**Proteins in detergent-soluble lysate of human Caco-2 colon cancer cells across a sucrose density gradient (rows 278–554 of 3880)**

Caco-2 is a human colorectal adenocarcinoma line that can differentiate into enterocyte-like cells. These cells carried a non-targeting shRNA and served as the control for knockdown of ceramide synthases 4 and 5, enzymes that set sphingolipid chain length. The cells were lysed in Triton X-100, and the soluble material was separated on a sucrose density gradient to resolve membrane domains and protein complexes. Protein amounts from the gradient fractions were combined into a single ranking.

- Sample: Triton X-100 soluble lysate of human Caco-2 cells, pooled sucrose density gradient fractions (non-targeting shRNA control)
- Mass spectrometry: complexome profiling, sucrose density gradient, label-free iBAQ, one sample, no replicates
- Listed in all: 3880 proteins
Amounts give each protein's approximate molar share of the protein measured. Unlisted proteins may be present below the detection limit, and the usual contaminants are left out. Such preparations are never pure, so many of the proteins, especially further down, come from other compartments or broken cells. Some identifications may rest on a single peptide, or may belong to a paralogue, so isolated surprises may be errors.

| rank | symbol | protein | amount (ppm) | usual location |
| --- | --- | --- | --- | --- |
| 278 | CNPY2 | Protein canopy homolog 2 | 570 | endoplasmic reticulum |
| 279 | SNX3 | Sorting nexin-3 | 560 | early endosome and cytoplasmic vesicle |
| 280 | APMAP | Adipocyte plasma membrane-associated protein | 560 | membrane |
| 281 | ACTL8 | Actin-like protein 8 | 560 | cytoplasm and cytoskeleton |
| 282 | FLNA | Filamin-A | 550 | cytoplasm and cell cortex |
| 283 | HNRNPA1 | Heterogeneous nuclear ribonucleoprotein A1 | 550 |  |
| 284 | UBE2M | NEDD8-conjugating enzyme Ubc12 | 550 |  |
| 285 | ERP29 | Endoplasmic reticulum resident protein 29 | 550 | endoplasmic reticulum and melanosome |
| 286 | CAST | Calpastatin | 540 |  |
| 287 | DBI | Acyl-CoA-binding protein | 540 | endoplasmic reticulum and Golgi |
| 288 | DYNLRB1 | Dynein light chain roadblock-type 1 | 540 | cytoplasm and cytoskeleton |
| 289 | LASP1 | LIM and SH3 domain protein 1 | 530 | cytoplasm and cell cortex |
| 290 | ACTC1 | Actin, alpha cardiac muscle 1 | 530 | cytoplasm and cytoskeleton |
| 291 | SHMT2 | Serine hydroxymethyltransferase, mitochondrial | 530 | mitochondrion and cytoplasm |
| 292 | RPN2 | Dolichyl-diphosphooligosaccharide--protein glycosyltransferase subunit 2 | 530 | endoplasmic reticulum |
| 293 | MTHFD2 | Bifunctional methylenetetrahydrofolate dehydrogenase/cyclohydrolase, mitochondrial | 530 | mitochondrion |
| 294 | FAM69A | Protein FAM69A | 530 |  |
| 295 | REEP5 | Receptor expression-enhancing protein 5 | 520 | endoplasmic reticulum and sarcoplasmic reticulum membrane |
| 296 | QPRT | Nicotinate-nucleotide pyrophosphorylase [carboxylating] | 520 |  |
| 297 | LAMTOR4 | Ragulator complex protein LAMTOR4 | 520 | lysosome |
| 298 | EIF4B | Eukaryotic translation initiation factor 4B | 510 |  |
| 299 | RPSA | 40S ribosomal protein SA | 510 |  |
| 300 | DAD1 | Dolichyl-diphosphooligosaccharide--protein glycosyltransferase subunit DAD1 | 510 |  |
| 301 | VAPB | Vesicle-associated membrane protein-associated protein B/C | 500 | endoplasmic reticulum |
| 302 | AHCY | Adenosylhomocysteinase | 500 | cytoplasm and melanosome |
| 303 | HIBCH | 3-hydroxyisobutyryl-CoA hydrolase, mitochondrial | 500 | mitochondrion |
| 304 | AHSA1 | Activator of 90 kDa heat shock protein ATPase homolog 1 | 500 | cytoplasm and cytosol |
| 305 | ALDH18A1 | Delta-1-pyrroline-5-carboxylate synthase | 500 | mitochondrion |
| 306 | SNRPD1 | Small nuclear ribonucleoprotein Sm D1 | 500 | cytoplasm and cytosol |
| 307 | CANX | Calnexin | 490 | endoplasmic reticulum and mitochondrion |
| 308 | BTF3 | Transcription factor BTF3 | 490 | cytoplasm and nucleus |
| 309 | RAB11B | Ras-related protein Rab-11B | 490 | recycling endosome membrane and cytoplasmic vesicle |
| 310 | SUPT4H1 | Transcription elongation factor SPT4 | 490 | nucleus |
| 311 | CYB5A | Cytochrome b5 | 490 | endoplasmic reticulum and microsome membrane |
| 312 | PHPT1 | 14 kDa phosphohistidine phosphatase | 490 | cytoplasm |
| 313 | ACAT2 | Acetyl-CoA acetyltransferase, cytosolic | 490 | cytoplasm and cytosol |
| 314 | ZNF207 | BUB3-interacting and GLEBS motif-containing protein ZNF207 | 480 |  |
| 315 | ALDH2 | Aldehyde dehydrogenase, mitochondrial | 480 | mitochondrion |
| 316 | XRCC5 | X-ray repair cross-complementing protein 5 | 480 | nucleus and nucleolus |
| 317 | C1QBP | Complement component 1 Q subcomponent-binding protein, mitochondrial | 480 | mitochondrion and nucleus |
| 318 | ACSL3 | Fatty acid CoA ligase Acsl3 | 480 | mitochondrion and peroxisome |
| 319 | SEC61B | Protein transport protein Sec61 subunit beta | 480 | endoplasmic reticulum |
| 320 | HSPA4 | Heat shock 70 kDa protein 4 | 480 | cytoplasm |
| 321 | HLA-A | HLA class I histocompatibility antigen, A alpha chain | 470 | cell membrane and endoplasmic reticulum |
| 322 | RTN4 | Reticulon | 470 |  |
| 323 | RPS14 | Small ribosomal subunit protein uS11 | 470 | cytoplasm and nucleus |
| 324 | TMEM109 | Voltage-gated monoatomic cation channel TMEM109 | 470 | nucleus and endoplasmic reticulum |
| 325 | VAMP8 | Vesicle-associated membrane protein 8 | 460 | lysosome and early endosome membrane |
| 326 | DDX17 | Probable ATP-dependent RNA helicase DDX17 | 460 |  |
| 327 | ANXA5 | Annexin A5 | 460 |  |
| 328 | EPCAM | Epithelial cell adhesion molecule | 460 |  |
| 329 | SNRPD2 | Small nuclear ribonucleoprotein Sm D2 | 460 | cytoplasm and cytosol |
| 330 | IARS2 | Isoleucine--tRNA ligase, mitochondrial | 460 | mitochondrion |
| 331 | CRIP1 | Cysteine-rich protein 1 | 460 |  |
| 332 | PPIL1 | Peptidyl-prolyl cis-trans isomerase-like 1 | 460 | nucleus |
| 333 | HSDL2 | Hydroxysteroid dehydrogenase-like protein 2 | 460 | peroxisome and mitochondrion |
| 334 | PCMT1 | Protein-L-isoaspartate O-methyltransferase | 450 |  |
| 335 | DUSP3 | Dual specificity protein phosphatase 3 | 450 | nucleus and cytoplasm |
| 336 | GCSH | Glycine cleavage system H protein, mitochondrial | 450 | mitochondrion |
| 337 | MAL2 | Protein MAL2 | 450 | cell membrane and apical cell membrane |
| 338 | HSD17B4 | Peroxisomal multifunctional enzyme type 2 | 440 | peroxisome |
| 339 | TMEM97 | Sigma intracellular receptor 2 | 440 |  |
| 340 | PCYOX1 | Prenylcysteine oxidase 1 | 440 | lysosome |
| 341 | PTP4A2 | Protein tyrosine phosphatase type IVA 2 | 440 | cell membrane and early endosome |
| 342 | CTSB | Cathepsin B | 440 | lysosome and melanosome |
| 343 | TMED7-TICAM2 | Protein TMED7-TICAM2 | 440 |  |
| 344 | UCHL3 | Ubiquitin carboxyl-terminal hydrolase | 430 |  |
| 345 | RPS21 | 40S ribosomal protein S21 | 430 |  |
| 346 | PROM1 | Prominin-1 | 430 | apical cell membrane and cell projection |
| 347 | GCN1 | Stalled ribosome sensor GCN1 | 430 | cytoplasm |
| 348 | CES1 | Liver carboxylesterase 1 | 420 | endoplasmic reticulum and cytoplasm |
| 349 | TMED10 | Transmembrane emp24 domain-containing protein 10 | 420 | endoplasmic reticulum and Golgi |
| 350 | CNN3 | Calponin-3 | 420 |  |
| 351 | MYH9 | Myosin-9 | 420 | cytoplasm and cytoskeleton |
| 352 | HEBP1 | Heme-binding protein 1 | 420 | cytoplasm |
| 353 | ENDOD1 | Endonuclease domain-containing 1 protein | 420 | secreted |
| 354 | XRCC6 | X-ray repair cross-complementing protein 6 | 420 | nucleus and chromosome |
| 355 | TPT1 | Translationally-controlled tumor protein | 420 |  |
| 356 | UBA1 | Ubiquitin-like modifier-activating enzyme 1 | 420 | cytoplasm and mitochondrion |
| 357 | ZYX | Zyxin | 420 | cytoplasm and cytoskeleton |
| 358 | MARCKSL1 | MARCKS-related protein | 420 | cytoplasm and cytoskeleton |
| 359 | FUBP1 | Far upstream element-binding protein 1 | 410 |  |
| 360 | CLNS1A | Methylosome subunit pICln | 410 |  |
| 361 | ESD | S-formylglutathione hydrolase | 410 | cytoplasm and cytoplasmic vesicle |
| 362 | AAMDC | Mth938 domain-containing protein | 410 | cytoplasm |
| 363 | GPI | Glucose-6-phosphate isomerase | 410 |  |
| 364 | NASP | Nuclear autoantigenic sperm protein | 400 | cytoplasm and nucleus |
| 365 | CALD1 | Caldesmon | 400 |  |
| 366 | WDR1 | WD repeat-containing protein 1 | 400 | cytoplasm and cytoskeleton |
| 367 | RPS28 | Small ribosomal subunit protein eS28 | 400 | cytoplasm and cytosol |
| 368 | CUTA | Protein CutA | 400 |  |
| 369 | U2AF1L5 | Splicing factor U2AF 35 kDa subunit | 400 |  |
| 370 | PIN4 | Peptidyl-prolyl cis-trans isomerase NIMA-interacting 4 | 400 | nucleus and nucleolus |
| 371 | SCAMP3 | Secretory carrier-associated membrane protein 3 | 400 | membrane |
| 372 | RPL23 | Large ribosomal subunit protein uL14 | 400 | cytoplasm |
| 373 | LGALS7 | Galectin-7 | 390 | cytoplasm and nucleus |
| 374 | TUBB2B | Tubulin beta-2B chain | 390 | cytoplasm and cytoskeleton |
| 375 | HSD17B10 | 3-hydroxyacyl-CoA dehydrogenase type-2 | 390 | mitochondrion |
| 376 | EIF4E | Eukaryotic translation initiation factor 4E | 390 | cytoplasm and p-body |
| 377 | ACSF2 | Medium-chain acyl-CoA ligase ACSF2, mitochondrial | 390 | mitochondrion |
| 378 | TMEM167A | Protein kish-A | 390 | Golgi |
| 379 | GOT1 | Aspartate aminotransferase, cytoplasmic | 390 | cytoplasm |
| 380 | H2AC20 | Histone H2A type 2-C | 390 | nucleus and chromosome |
| 381 | ARF5 | ADP-ribosylation factor 5 | 390 | Golgi and cytoplasm |
| 382 | NAP1L4 | Nucleosome assembly protein 1-like 4 | 390 | nucleus and cytoplasm |
| 383 | H4C1 | Histone H4 | 390 | nucleus and chromosome |
| 384 | PDLIM5 | PDZ and LIM domain protein 5 | 390 | postsynaptic density and presynapse |
| 385 | RCC2 | Protein RCC2 | 380 | nucleus and nucleolus |
| 386 | CPD | Carboxypeptidase D | 380 | cell membrane |
| 387 | NAP1L1 | Nucleosome assembly protein 1-like 1 | 380 |  |
| 388 | NONO | Non-POU domain-containing octamer-binding protein | 380 | nucleus and nucleolus |
| 389 | ECHS1 | Enoyl-CoA hydratase, mitochondrial | 380 | mitochondrion |
| 390 | USP5 | Ubiquitin carboxyl-terminal hydrolase 5 | 370 | cytoplasm and stress granule |
| 391 | SLC1A5 | Neutral amino acid transporter B(0) | 370 | cell membrane and melanosome |
| 392 | ACO2 | Aconitate hydratase, mitochondrial | 370 |  |
| 393 | TGOLN2 | Trans-Golgi network integral membrane protein 2 | 370 | cell membrane and Golgi |
| 394 | CNBP | CCHC-type zinc finger nucleic acid binding protein | 370 | nucleus and cytoplasm |
| 395 | S100A16 | Protein S100-A16 | 370 | nucleus and nucleolus |
| 396 | CKS1B | Cyclin-dependent kinases regulatory subunit | 370 |  |
| 397 | DYNLL1 | Dynein light chain 1, cytoplasmic | 370 | cytoplasm and cytoskeleton |
| 398 | GTF2F1 | General transcription factor IIF subunit 1 | 370 | nucleus |
| 399 | SNRPE | Small nuclear ribonucleoprotein E | 370 | cytoplasm and cytosol |
| 400 | MTHFD1 | C-1-tetrahydrofolate synthase, cytoplasmic | 370 | cytoplasm |
| 401 | LAMTOR1 | Ragulator complex protein LAMTOR1 | 360 | lysosome and late endosome membrane |
| 402 | RDH11 | Retinol dehydrogenase 11 | 360 | endoplasmic reticulum |
| 403 | ITGB1 | Integrin beta-1 | 360 | cell membrane and cell projection |
| 404 | SLC7A5 | Large neutral amino acids transporter small subunit 1 | 360 | apical cell membrane and cell membrane |
| 405 | ATP5F1B | ATP synthase F(1) complex subunit beta, mitochondrial | 360 | mitochondrion |
| 406 | PCYT1A | Choline-phosphate cytidylyltransferase A | 360 | cytoplasm and cytosol |
| 407 | APEX1 | DNA repair nuclease/redox regulator APEX1 | 360 | nucleus and nucleolus |
| 408 | CST3 | Cystatin-C | 360 | secreted |
| 409 | ESYT1 | Extended synaptotagmin-1 | 360 | endoplasmic reticulum and cell membrane |
| 410 | POLDIP2 | Polymerase delta-interacting protein 2 | 360 | mitochondrion and nucleus |
| 411 | PON2 | Paraoxonase 2, isoform CRA_a | 350 |  |
| 412 | HPRT1 | Hypoxanthine-guanine phosphoribosyltransferase | 350 | cytoplasm |
| 413 | TCEA1 | Transcription elongation factor A protein 1 | 350 |  |
| 414 | NUDT5 | ADP-sugar pyrophosphatase | 350 |  |
| 415 | CPNE1 | Copine-1 | 350 | nucleus and cytoplasm |
| 416 | FSCN1 | Fascin | 350 | cytoplasm and cytosol |
| 417 | EIF1 | Eukaryotic translation initiation factor 1 | 350 |  |
| 418 | LRRC59 | Leucine-rich repeat-containing protein 59 | 340 | microsome membrane and endoplasmic reticulum |
| 419 | MCM7 | DNA replication licensing factor MCM7 | 340 | nucleus and chromosome |
| 420 | CDH1 | Cadherin-1 | 340 |  |
| 421 | KHDRBS1 | KH domain-containing, RNA-binding, signal transduction-associated protein 1 | 340 | nucleus and cytoplasm |
| 422 | YIPF5 | Protein YIPF5 | 340 | endoplasmic reticulum and Golgi |
| 423 | GORASP2 | Golgi reassembly-stacking protein 2 | 340 | Golgi and endoplasmic reticulum |
| 424 | FDX1 | Adrenodoxin, mitochondrial | 340 | mitochondrion |
| 425 | ARF6 | ADP-ribosylation factor 6 | 340 | cytoplasm and cytosol |
| 426 | PAFAH1B3 | Platelet-activating factor acetylhydrolase IB subunit alpha1 | 340 | cytoplasm |
| 427 | IGF2R | Cation-independent mannose-6-phosphate receptor | 330 | Golgi and endosome membrane |
| 428 | PSPH | Phosphoserine phosphatase | 330 | cytoplasm and cytosol |
| 429 | RAB2A | Ras-related protein Rab-2A | 330 | endoplasmic reticulum and melanosome |
| 430 | STIP1 | Stress-induced-phosphoprotein 1 | 330 | cytoplasm and nucleus |
| 431 | GARS1 | Glycine--tRNA ligase | 320 | cytoplasm and cell projection |
| 432 | PRDX4 | Peroxiredoxin-4 | 320 | cytoplasm and endoplasmic reticulum |
| 433 | SUCLA2 | Succinate--CoA ligase [ADP-forming] subunit beta, mitochondrial | 320 | mitochondrion |
| 434 | ARL15 | ADP-ribosylation factor-like protein 15 | 320 |  |
| 435 | CD14 | Monocyte differentiation antigen CD14 | 320 | cell membrane and secreted |
| 436 | EMD | Emerin | 320 | nucleus |
| 437 | ADAM10 | Disintegrin and metalloproteinase domain-containing protein 10 | 320 | cell membrane and Golgi |
| 438 | PLS3 | Plastin-3 | 320 | cytoplasm |
| 439 | DDAH2 | Putative hydrolase DDAH2 | 320 | cytoplasm and mitochondrion |
| 440 | RAB18 | Ras-related protein Rab-18 | 320 | endoplasmic reticulum and Golgi |
| 441 | RAB5C | Ras-related protein Rab-5C | 320 | cell membrane and early endosome membrane |
| 442 | PPIF | Peptidyl-prolyl cis-trans isomerase F, mitochondrial | 310 | mitochondrion |
| 443 | RBM3 | RNA-binding protein 3 | 310 | nucleus and cytoplasm |
| 444 | PRDX2 | Peroxiredoxin-2 | 310 | cytoplasm |
| 445 | GNB2 | Guanine nucleotide-binding protein G(I)/G(S)/G(T) subunit beta-2 | 310 | cytoplasm and perinuclear region |
| 446 | TMED4 | Transmembrane emp24 domain-containing protein 4 | 310 | endoplasmic reticulum |
| 447 | SNRPF | Small nuclear ribonucleoprotein F | 310 | cytoplasm and cytosol |
| 448 | POFUT1 | GDP-fucose protein O-fucosyltransferase 1 | 310 | endoplasmic reticulum |
| 449 | NDUFA6 | NADH dehydrogenase [ubiquinone] 1 alpha subcomplex subunit 6 | 310 |  |
| 450 | BUB3 | Mitotic checkpoint protein BUB3 | 310 |  |
| 451 | GGH | Gamma-glutamyl hydrolase | 300 | secreted and extracellular space |
| 452 | UBE2A | Ubiquitin-conjugating enzyme E2 A | 300 |  |
| 453 | NPTN | Neuroplastin | 300 | cell membrane and postsynaptic density |
| 454 | RPL38 | Large ribosomal subunit protein eL38 | 300 | cytoplasm |
| 455 | PIN1 | Peptidyl-prolyl cis-trans isomerase NIMA-interacting 1 | 300 | nucleus and cytoplasm |
| 456 | RPS12 | Small ribosomal subunit protein eS12 | 300 | cytoplasm and nucleus |
| 457 | LAMP2 | Lysosome-associated membrane glycoprotein 2 | 300 | lysosome and endosome membrane |
| 458 | ACTN4 | Alpha-actinin-4 | 290 | nucleus and cytoplasm |
| 459 | S100P | Protein S100-P | 290 | nucleus and cytoplasm |
| 460 | NAXE | NAD(P)H-hydrate epimerase | 290 | mitochondrion and secreted |
| 461 | DSTN | Destrin | 290 |  |
| 462 | SH3BGRL3 | SH3 domain-binding glutamic acid-rich-like protein 3 | 290 | cytoplasm and cytosol |
| 463 | PICALM | Phosphatidylinositol-binding clathrin assembly protein | 290 | cell membrane and membrane |
| 464 | ANXA11 | Annexin A11 | 290 | cytoplasm and melanosome |
| 465 | TMED1 | Transmembrane emp24 domain-containing protein 1 | 290 | cell membrane and endoplasmic reticulum |
| 466 | ANXA4 | Annexin A4 | 290 | zymogen granule membrane |
| 467 | FKBP4 | Peptidyl-prolyl cis-trans isomerase FKBP4 | 290 | cytoplasm and cytosol |
| 468 | LONP1 | Lon protease homolog, mitochondrial | 290 |  |
| 469 | TMEM230 | Transmembrane protein 230 | 290 |  |
| 470 | SIGMAR1 | Sigma non-opioid intracellular receptor 1 | 290 | nucleus and cytoplasmic vesicle |
| 471 | UBE2D1 | Ubiquitin-conjugating enzyme E2 D1 | 290 |  |
| 472 | LMAN1 | Protein ERGIC-53 | 280 | endoplasmic reticulum and Golgi |
| 473 | EDF1 | Endothelial differentiation-related factor 1 | 280 | cytoplasm and nucleus |
| 474 | ACAA1 | 3-ketoacyl-CoA thiolase, peroxisomal | 280 | peroxisome |
| 475 | SARNP | SAP domain-containing ribonucleoprotein | 280 | nucleus |
| 476 | HMGCS1 | Hydroxymethylglutaryl-CoA synthase, cytoplasmic | 280 | cytoplasm |
| 477 | EIF1AX | Eukaryotic translation initiation factor 1A, X-chromosomal | 280 | cytoplasm |
| 478 | LAMTOR2 | Ragulator complex protein LAMTOR2 | 280 | late endosome membrane and lysosome |
| 479 | GLRX5 | Glutaredoxin-related protein 5, mitochondrial | 280 | mitochondrion |
| 480 | RAB10 | Ras-related protein Rab-10 | 280 | cytoplasmic vesicle membrane and Golgi |
| 481 | SLC39A14 | Zinc transporter ZIP14 | 280 |  |
| 482 | UBE2T | Ubiquitin-conjugating enzyme E2 T | 280 | nucleus |
| 483 | FBXO2 | F-box only protein 2 | 280 |  |
| 484 | VPS29 | Vacuolar protein sorting-associated protein 29 | 270 |  |
| 485 | CAPZB | Capping protein (Actin filament) muscle Z-line, beta, isoform CRA_a | 270 |  |
| 486 | TMED2 | Transmembrane emp24 domain-containing protein 2 | 270 | cytoplasmic vesicle membrane and cytoplasmic vesicle |
| 487 | SNRPD3 | Small nuclear ribonucleoprotein Sm D3 | 270 | cytoplasm and cytosol |
| 488 | ISCA2 | Iron-sulfur cluster assembly 2 homolog, mitochondrial | 270 | mitochondrion |
| 489 | AGPS | Alkyldihydroxyacetonephosphate synthase, peroxisomal | 270 | peroxisome |
| 490 | AGTRAP | Type-1 angiotensin II receptor-associated protein | 270 | endoplasmic reticulum and Golgi |
| 491 | DPP3 | Dipeptidyl peptidase 3 | 270 |  |
| 492 | ARL1 | ADP-ribosylation factor-like protein 1 | 270 | Golgi and membrane |
| 493 | ARL8B | ADP-ribosylation factor-like protein 8B | 270 | late endosome membrane and lysosome |
| 494 | USP14 | Ubiquitin carboxyl-terminal hydrolase 14 | 270 | cytoplasm and cell membrane |
| 495 | RPS25 | Small ribosomal subunit protein eS25 | 260 | cytoplasm |
| 496 | CAPZA2 | F-actin-capping protein subunit alpha-2 | 260 |  |
| 497 | GTF2I | General transcription factor II-I | 260 | cytoplasm and nucleus |
| 498 | PPP1CA | Serine/threonine-protein phosphatase PP1-alpha catalytic subunit | 260 | cytoplasm and nucleus |
| 499 | ETF1 | Eukaryotic peptide chain release factor subunit 1 | 260 | cytoplasm |
| 500 | GRPEL1 | GrpE protein homolog 1, mitochondrial | 260 | mitochondrion |
| 501 | RHEB | GTP-binding protein Rheb | 260 | endomembrane system and lysosome |
| 502 | LACTB2 | Endoribonuclease LACTB2 | 260 | mitochondrion |
| 503 | GLS | Glutaminase kidney isoform, mitochondrial | 260 | mitochondrion and cytoplasm |
| 504 | NUDCD2 | NudC domain-containing protein 2 | 260 | chromosome and centromere |
| 505 | ALDH3A2 | Aldehyde dehydrogenase family 3 member A2 | 260 | microsome membrane and endoplasmic reticulum |
| 506 | PPM1G | Protein phosphatase 1G | 260 | cytoplasm and membrane |
| 507 | HTATIP2 | Protein HTATIP2 | 250 | cytoplasm |
| 508 | TARDBP | TAR DNA-binding protein 43 | 250 | nucleus and cytoplasm |
| 509 | RNH1 | Ribonuclease inhibitor | 250 | cytoplasm and nucleus |
| 510 | LSM2 | U6 snRNA-associated Sm-like protein LSm2 | 250 | nucleus |
| 511 | GLG1 | Golgi apparatus protein 1 | 240 | Golgi and cytoplasm |
| 512 | ECE1 | Endothelin-converting enzyme 1 | 240 | cell membrane |
| 513 | SUGT1 | Protein SGT1 homolog | 240 | cytoplasm and nucleus |
| 514 | G3BP1 | Ras GTPase-activating protein-binding protein 1 | 240 | cytoplasm and cytosol |
| 515 | AK4 | Adenylate kinase 4, mitochondrial | 240 | mitochondrion |
| 516 | CRIPT | Cysteine-rich PDZ-binding protein | 240 | cytoplasm and synapse |
| 517 | LOC102724023 | Uncharacterized protein | 240 |  |
| 518 | LAMTOR5 | Ragulator complex protein LAMTOR5 | 240 | lysosome and cytoplasm |
| 519 | CAPNS1 | Calpain small subunit 1 | 240 |  |
| 520 | ATL2 | Atlastin-2 | 240 | endoplasmic reticulum |
| 521 | CAPZA1 | F-actin-capping protein subunit alpha-1 | 240 | cytoplasm and cytoskeleton |
| 522 | UBE2B | Ubiquitin-conjugating enzyme E2 B | 240 | cell membrane and nucleus |
| 523 | HNRNPH3 | Heterogeneous nuclear ribonucleoprotein H3 | 240 | nucleus |
| 524 | PRRC1 | Protein PRRC1 | 240 | Golgi and cytoplasm |
| 525 | RAB21 | Ras-related protein Rab-21 | 230 | endoplasmic reticulum and Golgi |
| 526 | MOB1A | MOB kinase activator 1A | 230 |  |
| 527 | DCXR | L-xylulose reductase | 230 | membrane |
| 528 | PYCR1 | Pyrroline-5-carboxylate reductase 1, mitochondrial | 230 | mitochondrion |
| 529 | EEF1B2 | Elongation factor 1-beta | 230 |  |
| 530 | DHFR | Dihydrofolate reductase | 230 | mitochondrion and cytoplasm |
| 531 | UBE2I | SUMO-conjugating enzyme UBC9 | 230 | nucleus and cytoplasm |
| 532 | FLOT1 | Flotillin-1 | 230 | cell membrane and endosome |
| 533 | SNAP23 | Synaptosomal-associated protein 23 | 230 | cell membrane and synapse |
| 534 | RRAS2 | Ras-related protein R-Ras2 | 230 | cell membrane and Golgi |
| 535 | KRAS | GTPase KRas | 230 | cell membrane and endomembrane system |
| 536 | GALM | Galactose mutarotase | 230 | cytoplasm |
| 537 | RRBP1 | Ribosome-binding protein 1 | 230 | endoplasmic reticulum |
| 538 | ITPA | Inosine triphosphate pyrophosphatase | 230 | cytoplasm |
| 539 | YARS2 | Tyrosine--tRNA ligase, mitochondrial | 230 | mitochondrion |
| 540 | C12orf75 | Chromosome 12 open reading frame 75 | 230 |  |
| 541 | PA2G4 | Proliferation-associated protein 2G4 | 230 | cytoplasm and nucleus |
| 542 | APOD | Apolipoprotein D | 230 |  |
| 543 | CMTM4 | CKLF-like MARVEL transmembrane domain-containing protein 4 | 220 | membrane |
| 544 | ADH5 | Alcohol dehydrogenase class-3 | 220 | cytoplasm |
| 545 | DFFA | DNA fragmentation factor subunit alpha | 220 | cytoplasm |
| 546 | PGLS | 6-phosphogluconolactonase | 220 | cytoplasm |
| 547 | NUDT21 | Cleavage and polyadenylation specificity factor subunit 5 | 220 | nucleus and cytoplasm |
| 548 | SRSF2 | Serine/arginine-rich-splicing factor 2 | 220 |  |
| 549 | DLD | Dihydrolipoyl dehydrogenase, mitochondrial | 220 | mitochondrion and nucleus |
| 550 | SCAMP4 | Secretory carrier-associated membrane protein 4 | 220 | membrane |
| 551 | DHCR7 | 7-dehydrocholesterol reductase | 220 | endoplasmic reticulum |
| 552 | HDHD3 | Haloacid dehalogenase-like hydrolase domain-containing protein 3 | 220 |  |
| 553 | IST1 | IST1 homolog | 220 | cytoplasmic vesicle and cytoplasm |
| 554 | ARID3A | AT-rich interactive domain-containing protein 3A | 220 | nucleus and cytoplasm |